TTM1 – Inorganic pyrophosphatase TTM1 in Arabidopsis thaliana

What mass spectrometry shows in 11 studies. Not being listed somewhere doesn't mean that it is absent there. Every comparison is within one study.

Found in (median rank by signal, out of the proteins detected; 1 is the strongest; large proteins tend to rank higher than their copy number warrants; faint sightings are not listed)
• seed | no. 2000 of 7800 (1 study)
• leaf | no. 1700 of 3700 (1 study)
• dry seed | no. 1600 of 2800 (1 study)
• root | no. 3500 of 7300 (2 studies, 3300 to 3700)
• whole plant | no. 4600 of 7500 (2 studies, 3100 to 6100)

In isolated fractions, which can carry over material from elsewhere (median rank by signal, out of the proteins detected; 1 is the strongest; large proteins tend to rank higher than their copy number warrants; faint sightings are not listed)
• root, plasma membrane | no. 1100 of 4800 (1 study)
• seed, polysomes | no. 1400 of 5300 (1 study)

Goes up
• imbibed (48 h) vs after-ripened seeds, monosomal fraction [seeds of Arabidopsis thaliana accession Cvi-0]: 2.2× (n=3)
• nitrogen starvation vs control with nitrogen [Arabidopsis thaliana Col-0 plants]: quantified only in nitrogen starvation (n=4)
• nitrogen starvation vs control with nitrogen, in atg5 knockout [Arabidopsis thaliana plants]: 10× (n=4)
• nitrogen starvation vs control with nitrogen, in atg7 knockout [Arabidopsis thaliana plants]: 7.8× (n=4)
• nitrogen starvation vs control with nitrogen, in atg8 nine-gene mutant [Arabidopsis thaliana plants]: 4.9× (n=4)

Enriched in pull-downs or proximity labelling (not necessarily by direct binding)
• mRACE pull-down of MTF-labelled mitochondria vs wild-type negative control, seedlings [mRACE affinity purifications from seedlings of Arabidopsis thaliana]: 2.8× (n=4)